ndufa4l, NADH dehydrogenase (Ubiquinone) 1 alpha subcomplex 4, like in Danio rerio

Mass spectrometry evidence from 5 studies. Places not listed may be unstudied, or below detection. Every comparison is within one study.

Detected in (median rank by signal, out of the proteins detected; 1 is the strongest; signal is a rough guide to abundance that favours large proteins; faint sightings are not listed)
- larva [rank 460 of 3700 (2 studies, 82 to 840)]
- larval trunk [rank 620 of 5700 (1 study)]
- eye [rank 470 of 2700 (1 study)]
- embryo [rank 1200 of 7700 (1 study)]

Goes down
- whole eyes of adult zebrafish; bbs1 knockout vs wild type: 2-fold (n=4)